PLDBETA1, Phospholipase D beta 1 in Arabidopsis thaliana

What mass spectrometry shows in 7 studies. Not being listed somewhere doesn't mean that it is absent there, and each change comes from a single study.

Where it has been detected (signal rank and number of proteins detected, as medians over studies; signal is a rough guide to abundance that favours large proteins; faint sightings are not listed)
- seed; #2800 of 7800 (1 study)
- root; #4900 of 7600 (3 studies, 3900 to 5000)

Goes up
- seeds of Arabidopsis thaliana accession Cvi-0 vs seeds of Arabidopsis thaliana accession Col-0 | Cvi-0 vs Col-0, imbibed seeds, monosomal fraction | 3.3-fold (n=3)
- 12-day-old Arabidopsis thaliana seedlings | snap33-1 mutant vs wild type | 1.6-fold (n=3)

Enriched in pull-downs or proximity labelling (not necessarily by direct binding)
- streptavidin pull-downs of biotinylated proteins from 4-day-old Arabidopsis thaliana seedlings | PNET1-TurboID pull-down vs wild type | quantified only in PNET1-TurboID (n=2)